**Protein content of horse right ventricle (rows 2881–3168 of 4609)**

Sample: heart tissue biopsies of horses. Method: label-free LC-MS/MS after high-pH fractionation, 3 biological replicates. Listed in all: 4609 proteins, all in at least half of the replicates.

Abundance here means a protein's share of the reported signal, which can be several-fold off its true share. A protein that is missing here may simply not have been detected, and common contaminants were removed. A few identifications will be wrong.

2881. VPS33A – Uncharacterized protein | 12 ppm
2882. RBM25 – RNA binding motif protein 25 | 12 ppm
2883. GPX7 – glutathione peroxidase 7 | 12 ppm
2884. DNAJB11 – DnaJ (Hsp40) homolog, subfamily B, member 11 | 12 ppm
2885. LYRM9 – Uncharacterized protein | 12 ppm
2886. ENSECAG00000019484 – Uncharacterized protein | 12 ppm
2887. RBM8A – RNA binding motif protein 8A | 12 ppm
2888. SNRPF – small nuclear ribonucleoprotein polypeptide F | 12 ppm
2889. ACBD5 – acyl-CoA binding domain containing 5 | 12 ppm
2890. TNPO2 – transportin 2 | 12 ppm
2891. MRC2 – mannose receptor, C type 2 | 12 ppm
2892. LZTFL1 – leucine zipper transcription factor-like 1 | 12 ppm
2893. UBAP2 – ubiquitin associated protein 2 | 12 ppm
2894. GNS – glucosamine (N-acetyl)-6-sulfatase | 12 ppm
2895. MAGOH – mago-nashi homolog, proliferation-associated (Drosophila) | 12 ppm
2896. MTMR6 – myotubularin related protein 6 | 11 ppm
2897. ATP2B1 – Uncharacterized protein | 11 ppm
2898. TRAPPC6B – trafficking protein particle complex 6B | 11 ppm
2899. HIGD1A – HIG1 domain family member 1A-like protein | 11 ppm
2900. CC2D1A – coiled-coil and C2 domain containing 1A | 11 ppm
2901. PRNP – Equus caballus prion protein (PRNP), mRNA. | 11 ppm, found in 2 of 3
2902. THUMPD1 – THUMP domain containing 1 | 11 ppm
2903. ZC2HC1A – zinc finger, C2HC-type containing 1A | 11 ppm
2904. FAM177A1 – family with sequence similarity 177, member A1 | 11 ppm
2905. YAP1 – Yes-associated protein 1 | 11 ppm
2906. METTL17 – methyltransferase like 17 | 11 ppm
2907. ATP6AP1 – ATPase, H+ transporting, lysosomal accessory protein 1 | 11 ppm
2908. DDX23 – DEAD (Asp-Glu-Ala-Asp) box polypeptide 23 | 11 ppm
2909. JPT2 – hematological and neurological expressed 1-like | 11 ppm
2910. ABAT – 4-aminobutyrate aminotransferase | 11 ppm
2911. GSDMD – gasdermin D | 11 ppm
2912. MICALL1 – MICAL-like 1 | 11 ppm
2913. CCPG1 – cell cycle progression 1 | 11 ppm
2914. NRDC – nardilysin (N-arginine dibasic convertase) | 11 ppm, found in 2 of 3
2915. CCDC91 – coiled-coil domain containing 91 | 11 ppm
2916. DMPK – dystrophia myotonica-protein kinase | 11 ppm
2917. DNAH2 – dynein, axonemal, heavy chain 2 | 11 ppm, found in 2 of 3
2918. TMEM119 – transmembrane protein 119 | 11 ppm
2919. RPL23 – ribosomal protein L23 | 11 ppm
2920. VCAM1 – vascular cell adhesion molecule 1 | 11 ppm
2921. TNFAIP8L3 – tumor necrosis factor, alpha-induced protein 8-like 3 | 11 ppm
2922. C6orf136 – chromosome 6 open reading frame 136 | 11 ppm
2923. COMMD2 – COMM domain containing 2 | 11 ppm
2924. MRPL16 – mitochondrial ribosomal protein L16 | 11 ppm
2925. ENSECAG00000006082 – Uncharacterized protein | 11 ppm, found in 2 of 3
2926. UBE2Z – ubiquitin-conjugating enzyme E2Z | 11 ppm
2927. NPC2 – Niemann-Pick disease, type C2 | 11 ppm
2928. ENSECAG00000009005 – Uncharacterized protein | 11 ppm
2929. AP1M1 – adaptor-related protein complex 1, mu 1 subunit | 11 ppm
2930. SLC25A19 – solute carrier family 25 (mitochondrial thiamine pyrophosphate carrier), member 19 | 11 ppm
2931. ACP2 – acid phosphatase 2, lysosomal | 11 ppm
2932. DCAF11 – Uncharacterized protein | 11 ppm
2933. INMT – Uncharacterized protein | 11 ppm
2934. GFPT1 – glutamine--fructose-6-phosphate transaminase 1 | 11 ppm
2935. PBLD – phenazine biosynthesis-like protein domain containing | 11 ppm
2936. ENSECAG00000010117 – Uncharacterized protein | 11 ppm
2937. PRRC2A – proline-rich coiled-coil 2A | 11 ppm
2938. DMAC2 – ATP5S-like | 11 ppm
2939. MFAP2 – microfibrillar-associated protein 2 | 11 ppm
2940. PTS – 6-pyruvoyltetrahydropterin synthase | 11 ppm
2941. ATP6V0D1 – ATPase, H+ transporting, lysosomal 38kDa, V0 subunit d1 | 11 ppm
2942. CDKN2C – cyclin-dependent kinase inhibitor 2C (p18, inhibits CDK4) | 11 ppm
2943. LANCL1 – LanC lantibiotic synthetase component C-like 1 (bacterial) | 11 ppm
2944. CDC42BPA – CDC42 binding protein kinase alpha (DMPK-like) | 11 ppm
2945. BIRC6 – baculoviral IAP repeat containing 6 | 11 ppm
2946. ANTXR2 – anthrax toxin receptor 2 | 11 ppm
2947. BNIP3 – BCL2/adenovirus E1B 19kDa interacting protein 3 | 11 ppm
2948. ENG – endoglin | 11 ppm
2949. COBLL1 – cordon-bleu WH2 repeat protein-like 1 | 11 ppm
2950. PARK2 – parkin RBR E3 ubiquitin protein ligase | 11 ppm
2951. C8B – complement component 8, beta polypeptide | 11 ppm
2952. CDH5 – cadherin 5, type 2 (vascular endothelium) | 11 ppm
2953. AHCYL1 – adenosylhomocysteinase-like 1 | 11 ppm
2954. CHORDC1 – cysteine and histidine-rich domain (CHORD) containing 1 | 11 ppm
2955. MAGT1 – magnesium transporter 1 | 11 ppm
2956. PLCXD3 – phosphatidylinositol-specific phospholipase C, X domain containing 3 | 11 ppm, found in 2 of 3
2957. PGM2L1 – phosphoglucomutase 2-like 1 | 11 ppm
2958. HACL1 – 2-hydroxyacyl-CoA lyase 1 | 11 ppm
2959. ENSECAG00000024157 – Uncharacterized protein | 11 ppm
2960. GPC1 – glypican 1 | 11 ppm
2961. TAF15 – TAF15 RNA polymerase II, TATA box binding protein (TBP)-associated factor, 68kDa | 11 ppm
2962. APOBEC2 – apolipoprotein B mRNA editing enzyme, catalytic polypeptide-like 2 | 11 ppm
2963. TNIP1 – TNFAIP3 interacting protein 1 | 11 ppm, found in 2 of 3
2964. DPY30 – dpy-30 homolog (C. elegans) | 11 ppm
2965. ZFYVE19 – zinc finger, FYVE domain containing 19 | 11 ppm
2966. TMED1 – transmembrane emp24 protein transport domain containing 1 | 11 ppm
2967. ERGIC1 – endoplasmic reticulum-golgi intermediate compartment (ERGIC) 1 | 11 ppm
2968. RPS6KA5 – ribosomal protein S6 kinase, 90kDa, polypeptide 5 | 10 ppm
2969. MAP2 – microtubule-associated protein 2 | 10 ppm
2970. EFL1 – elongation factor Tu GTP binding domain containing 1 | 10 ppm
2971. LSM5 – LSM5 homolog, U6 small nuclear RNA associated (S. cerevisiae) | 10 ppm
2972. PRPF6 – pre-mRNA processing factor 6 | 10 ppm
2973. ASAP2 – ArfGAP with SH3 domain, ankyrin repeat and PH domain 2 | 10 ppm
2974. GOLIM4 – golgi integral membrane protein 4 | 10 ppm
2975. ANKMY2 – ankyrin repeat and MYND domain containing 2 | 10 ppm
2976. UBE3C – ubiquitin protein ligase E3C | 10 ppm
2977. MIGA2 – family with sequence similarity 73, member B | 10 ppm
2978. LYZ – lysozyme | 10 ppm
2979. GNL1 – guanine nucleotide binding protein-like 1 | 10 ppm
2980. ENSECAG00000003914 – Uncharacterized protein | 10 ppm, found in 2 of 3
2981. AS3MT – arsenite methyltransferase | 10 ppm
2982. EIF4G3 – eukaryotic translation initiation factor 4 gamma, 3 | 10 ppm
2983. RBM39 – RNA binding motif protein 39 | 10 ppm
2984. SNRPC – small nuclear ribonucleoprotein polypeptide C | 10 ppm
2985. FKBP15 – FK506 binding protein 15, 133kDa | 10 ppm
2986. SNX18 – sorting nexin 18 | 10 ppm
2987. CMC1 – C-x(9)-C motif containing 1 | 10 ppm, found in 2 of 3
2988. BID – BH3 interacting domain death agonist | 10 ppm
2989. ASAP1 – ArfGAP with SH3 domain, ankyrin repeat and PH domain 1 | 10 ppm
2990. PLXDC2 – plexin domain containing 2 | 10 ppm
2991. RUFY3 – RUN and FYVE domain containing 3 | 10 ppm
2992. PLPP7 – phosphatidic acid phosphatase type 2 domain containing 3 | 10 ppm
2993. HABP4 – hyaluronan binding protein 4 | 10 ppm
2994. AACS – acetoacetyl-CoA synthetase | 10 ppm
2995. SLC25A21 – solute carrier family 25 (mitochondrial oxoadipate carrier), member 21 | 10 ppm
2996. PROC – Vitamin K-dependent protein C | 10 ppm
2997. KIF1BP | 10 ppm
2998. GADD45GIP1 – growth arrest and DNA-damage-inducible, gamma interacting protein 1 | 10 ppm
2999. BANF1 – barrier to autointegration factor 1 | 10 ppm
3000. ESF1 – ESF1, nucleolar pre-rRNA processing protein, homolog (S. cerevisiae) | 10 ppm
3001. NUP62 – nucleoporin 62kDa | 10 ppm
3002. SBF1 – SET binding factor 1 | 10 ppm
3003. PELO – pelota homolog (Drosophila) | 10 ppm
3004. BABAM1 – Uncharacterized protein | 10 ppm
3005. GABARAPL1 – GABA(A) receptor-associated protein like 1 | 10 ppm
3006. CUEDC1 – CUE domain containing 1 | 10 ppm, found in 2 of 3
3007. TDRD3 – tudor domain containing 3 | 10 ppm
3008. ACOX2 – acyl-CoA oxidase 2, branched chain | 9.9 ppm
3009. OSBPL2 – oxysterol binding protein-like 2 | 9.9 ppm
3010. ACTN3 – Equus caballus actinin, alpha 3 (ACTN3), mRNA. | 9.9 ppm, found in 2 of 3
3011. DUT – deoxyuridine triphosphatase | 9.9 ppm
3012. ARSB – arylsulfatase B | 9.9 ppm
3013. DNAJB12 – DnaJ (Hsp40) homolog, subfamily B, member 12 | 9.9 ppm
3014. SPTBN2 – spectrin, beta, non-erythrocytic 2 | 9.9 ppm, found in 2 of 3
3015. NUDT13 – nudix (nucleoside diphosphate linked moiety X)-type motif 13 | 9.9 ppm
3016. TBC1D15 – TBC1 domain family, member 15 | 9.9 ppm
3017. LSM1 – LSM1, U6 small nuclear RNA associated | 9.9 ppm
3018. NRIP2 – nuclear receptor interacting protein 2 | 9.9 ppm
3019. YME1L1 – YME1-like 1 ATPase | 9.8 ppm
3020. SH3D19 – SH3 domain containing 19 | 9.8 ppm
3021. CCDC25 – coiled-coil domain containing 25 | 9.8 ppm
3022. UQCC3 – ubiquinol-cytochrome c reductase complex assembly factor 3 | 9.8 ppm
3023. MRPS21 – mitochondrial ribosomal protein S21 | 9.8 ppm
3024. NCLN – nicalin | 9.8 ppm
3025. DNAJC5 – DnaJ (Hsp40) homolog, subfamily C, member 5 | 9.8 ppm
3026. LTF – Equus caballus lactotransferrin (LTF), mRNA. | 9.8 ppm
3027. ERBIN – erbb2 interacting protein | 9.8 ppm
3028. LPL – Uncharacterized protein | 9.8 ppm
3029. SERPINA5 – serpin peptidase inhibitor, clade A (alpha-1 antiproteinase, antitrypsin), member 5 | 9.7 ppm
3030. CD82 – CD82 molecule | 9.7 ppm
3031. PTPRK – protein tyrosine phosphatase, receptor type, K | 9.7 ppm
3032. SNX27 – sorting nexin family member 27 | 9.7 ppm
3033. CTSA – cathepsin A | 9.7 ppm
3034. AEBP1 – AE binding protein 1 | 9.7 ppm
3035. DAZAP1 – DAZ associated protein 1 | 9.7 ppm
3036. TAX1BP1 – Uncharacterized protein | 9.7 ppm
3037. GBA – glucosidase, beta, acid | 9.7 ppm
3038. RBP1 – retinol binding protein 1, cellular | 9.7 ppm
3039. WDR26 – WD repeat domain 26 | 9.7 ppm
3040. TMEM223 – transmembrane protein 223 | 9.6 ppm
3041. LMAN2L – lectin, mannose-binding 2-like | 9.6 ppm
3042. UNG – uracil-DNA glycosylase | 9.6 ppm
3043. ILKAP – integrin-linked kinase-associated serine/threonine phosphatase | 9.6 ppm
3044. RWDD1 – RWD domain-containing protein 1-like protein | 9.6 ppm
3045. PLEKHA2 – pleckstrin homology domain containing, family A (phosphoinositide binding specific) member 2 | 9.5 ppm
3046. TBCC – tubulin folding cofactor C | 9.5 ppm
3047. ANKFY1 – ankyrin repeat and FYVE domain containing 1 | 9.5 ppm
3048. NUDT4 – nudix (nucleoside diphosphate linked moiety X)-type motif 4 | 9.5 ppm
3049. RBP4 – Equus caballus retinol binding protein 4, plasma (RBP4), mRNA. | 9.5 ppm
3050. ARHGEF12 – Rho guanine nucleotide exchange factor (GEF) 12 | 9.5 ppm
3051. PLEKHO2 – Uncharacterized protein | 9.5 ppm
3052. RPA2 – replication protein A2, 32kDa | 9.5 ppm
3053. ALPK2 – alpha-kinase 2 | 9.4 ppm
3054. CNPY3 – canopy FGF signaling regulator 3 | 9.4 ppm
3055. COMMD4 – COMM domain containing 4 | 9.4 ppm
3056. COLEC12 – collectin sub-family member 12 | 9.4 ppm
3057. CDS2 – CDP-diacylglycerol synthase (phosphatidate cytidylyltransferase) 2 | 9.4 ppm
3058. RER1 – retention in endoplasmic reticulum sorting receptor 1 | 9.4 ppm
3059. SBK2 – SH3 domain binding kinase family, member 2 | 9.4 ppm
3060. EXOC6B – exocyst complex component 6B | 9.4 ppm
3061. CHGB – chromogranin B (secretogranin 1) | 9.3 ppm
3062. TMEM35A – transmembrane protein 35 | 9.3 ppm
3063. GDE1 – glycerophosphodiester phosphodiesterase 1 | 9.3 ppm
3064. HMGN4 – high mobility group nucleosomal binding domain 4 | 9.3 ppm, found in 2 of 3
3065. DENND5B – DENN/MADD domain containing 5B | 9.3 ppm
3066. TMEM70 – transmembrane protein 70 | 9.3 ppm
3067. GFER – growth factor, augmenter of liver regeneration | 9.3 ppm
3068. ANKRD16 – ankyrin repeat domain 16 | 9.3 ppm
3069. SRSF4 – serine/arginine-rich splicing factor 4 | 9.3 ppm
3070. PLOD1 – procollagen-lysine, 2-oxoglutarate 5-dioxygenase 1 | 9.2 ppm
3071. FHIT – fragile histidine triad | 9.2 ppm
3072. SNRNP40 – small nuclear ribonucleoprotein 40kDa (U5) | 9.2 ppm
3073. CBWD1 – Uncharacterized protein | 9.2 ppm
3074. VWA5A – von Willebrand factor A domain containing 5A | 9.2 ppm
3075. STX2 – syntaxin 2 | 9.2 ppm
3076. UBQLN4 – ubiquilin 4 | 9.2 ppm
3077. DSCR3 – Down syndrome critical region gene 3 | 9.2 ppm
3078. AGRN – agrin | 9.2 ppm
3079. COG5 – component of oligomeric golgi complex 5 | 9.1 ppm
3080. DGKZ – diacylglycerol kinase, zeta | 9.1 ppm
3081. FARP1 – FERM, RhoGEF (ARHGEF) and pleckstrin domain protein 1 (chondrocyte-derived) | 9.1 ppm
3082. HIP1R – huntingtin interacting protein 1 related | 9.1 ppm
3083. MOB4 – HSPE1-MOB4 readthrough | 9.1 ppm
3084. ARFIP1 – ADP-ribosylation factor interacting protein 1 | 9.1 ppm
3085. TBCEL – tubulin folding cofactor E-like | 9.1 ppm
3086. C1S – complement component 1, s subcomponent | 9.1 ppm
3087. BRCC3 – BRCA1/BRCA2-containing complex, subunit 3 | 9.1 ppm
3088. EIF2B3 – Translation initiation factor eIF-2B subunit gamma-like protein | 9.1 ppm
3089. SYN2 – synapsin II | 9.1 ppm
3090. GOLGA2 – Uncharacterized protein | 9.1 ppm
3091. RNASE4 – Ribonuclease A B1 | 9 ppm
3092. U2AF1 – Uncharacterized protein | 9 ppm
3093. PON2 – paraoxonase 2 | 9 ppm
3094. NUB1 – negative regulator of ubiquitin-like proteins 1 | 9 ppm
3095. ENSECAG00000009271 – Uncharacterized protein | 9 ppm
3096. VAT1L – vesicle amine transport 1-like | 9 ppm
3097. VPS37B – vacuolar protein sorting 37 homolog B (S. cerevisiae) | 9 ppm
3098. OTUD6B – OTU domain containing 6B | 9 ppm
3099. CNTN1 – contactin 1 | 8.9 ppm
3100. CNRIP1 – cannabinoid receptor interacting protein 1 | 8.9 ppm
3101. ARHGEF2 – Rho/Rac guanine nucleotide exchange factor (GEF) 2 | 8.9 ppm
3102. RABL3 – RAB, member of RAS oncogene family-like 3 | 8.9 ppm
3103. FAM114A1 – family with sequence similarity 114, member A1 | 8.9 ppm
3104. GANC – glucosidase, alpha | 8.9 ppm, found in 2 of 3
3105. VCPIP1 – Uncharacterized protein | 8.9 ppm
3106. CEP170 – centrosomal protein 170kDa | 8.9 ppm
3107. STAM2 – signal transducing adaptor molecule (SH3 domain and ITAM motif) 2 | 8.9 ppm
3108. RILPL1 – Rab interacting lysosomal protein-like 1 | 8.9 ppm
3109. ERI3 – ERI1 exoribonuclease family member 3 | 8.9 ppm
3110. MON2 – MON2 homolog (S. cerevisiae) | 8.9 ppm
3111. CDK4 – cyclin-dependent kinase 4 | 8.8 ppm
3112. MGAM – maltase-glucoamylase (alpha-glucosidase) | 8.8 ppm
3113. DCTN6 – Dynactin subunit 6-like protein | 8.8 ppm
3114. SRP14 – signal recognition particle 14kDa (homologous Alu RNA binding protein) | 8.8 ppm
3115. VAC14 – Vac14 homolog (S. cerevisiae) | 8.8 ppm
3116. CPSF6 – cleavage and polyadenylation specific factor 6, 68kDa | 8.8 ppm
3117. TMED8 – transmembrane emp24 protein transport domain containing 8 | 8.8 ppm
3118. SMPDL3B – sphingomyelin phosphodiesterase, acid-like 3B | 8.8 ppm
3119. SELH – Equus caballus selenoprotein H (SELH), mRNA. | 8.8 ppm
3120. MKRN2 – makorin ring finger protein 2 | 8.8 ppm
3121. TMEM65 – transmembrane protein 65 | 8.8 ppm
3122. CCDC50 – coiled-coil domain containing 50 | 8.8 ppm
3123. HTATSF1 – HIV-1 Tat specific factor 1 | 8.8 ppm
3124. DDX58 – DEAD (Asp-Glu-Ala-Asp) box polypeptide 58 | 8.8 ppm
3125. CHCHD8 – cytochrome c oxidase assembly factor 4 homolog (S. cerevisiae) | 8.8 ppm
3126. CSK – c-src tyrosine kinase | 8.7 ppm
3127. LRRC1 – leucine rich repeat containing 1 | 8.7 ppm
3128. HRAS – Harvey rat sarcoma viral oncogene homolog | 8.7 ppm
3129. AGFG1 – ArfGAP with FG repeats 1 | 8.7 ppm
3130. PRMT1 – protein arginine methyltransferase 1 | 8.7 ppm
3131. PPM1G – Uncharacterized protein | 8.7 ppm
3132. PSMG3 – proteasome (prosome, macropain) assembly chaperone 3 | 8.7 ppm
3133. SLC37A4 – solute carrier family 37 (glucose-6-phosphate transporter), member 4 | 8.7 ppm, found in 2 of 3
3134. SPCS3 – signal peptidase complex subunit 3 homolog (S. cerevisiae) | 8.7 ppm
3135. RAB2B – Ras-related protein Rab-2B-like protein | 8.7 ppm, found in 2 of 3
3136. HACD3 – protein tyrosine phosphatase-like A domain containing 1 | 8.7 ppm
3137. RANBP3 – RAN binding protein 3 | 8.7 ppm
3138. TAB1 – TGF-beta activated kinase 1/MAP3K7 binding protein 1 | 8.6 ppm
3139. KCTD12 – potassium channel tetramerization domain containing 12 | 8.6 ppm
3140. OARD1 – O-acyl-ADP-ribose deacylase 1 | 8.6 ppm
3141. NUP54 – nucleoporin 54kDa | 8.6 ppm
3142. PTP4A2 – protein tyrosine phosphatase type IVA, member 2 | 8.6 ppm
3143. EVL – Enah/Vasp-like | 8.6 ppm
3144. RRAGC – Uncharacterized protein | 8.5 ppm
3145. CNOT1 – CCR4-NOT transcription complex, subunit 1 | 8.5 ppm
3146. LRIG1 – leucine-rich repeats and immunoglobulin-like domains 1 | 8.5 ppm
3147. RAB8B – RAB8B, member RAS oncogene family | 8.5 ppm
3148. UBR3 – ubiquitin protein ligase E3 component n-recognin 3 (putative) | 8.5 ppm
3149. PDGFRA – platelet-derived growth factor receptor, alpha polypeptide | 8.5 ppm
3150. LSM12 – LSM12 homolog (S. cerevisiae) | 8.5 ppm
3151. NUP43 – nucleoporin 43kDa | 8.5 ppm
3152. EGFLAM – EGF-like, fibronectin type III and laminin G domains | 8.5 ppm
3153. MAN2A2 – mannosidase, alpha, class 2A, member 2 | 8.4 ppm
3154. RAB23 – RAB23, member RAS oncogene family | 8.4 ppm
3155. STARD10 – StAR-related lipid transfer (START) domain containing 10 | 8.4 ppm
3156. NUP214 – nucleoporin 214kDa | 8.4 ppm
3157. MOCS1 – molybdenum cofactor synthesis 1 | 8.4 ppm
3158. REPS1 – RALBP1 associated Eps domain containing 1 | 8.4 ppm
3159. CRBN – cereblon | 8.4 ppm
3160. OLFML3 – olfactomedin-like 3 | 8.4 ppm
3161. ENSECAG00000014838 – Uncharacterized protein | 8.4 ppm
3162. ZPR1 – ZPR1 zinc finger | 8.4 ppm
3163. DDX5 – DEAD (Asp-Glu-Ala-Asp) box helicase 5 | 8.4 ppm
3164. FOLH1 – folate hydrolase (prostate-specific membrane antigen) 1 | 8.4 ppm
3165. GPAT3 – 1-acylglycerol-3-phosphate O-acyltransferase 9 | 8.4 ppm
3166. AGM – Angiomodulin | 8.3 ppm
3167. PKIG – protein kinase (cAMP-dependent, catalytic) inhibitor gamma | 8.3 ppm
3168. TRIP6 – thyroid hormone receptor interactor 6 | 8.3 ppm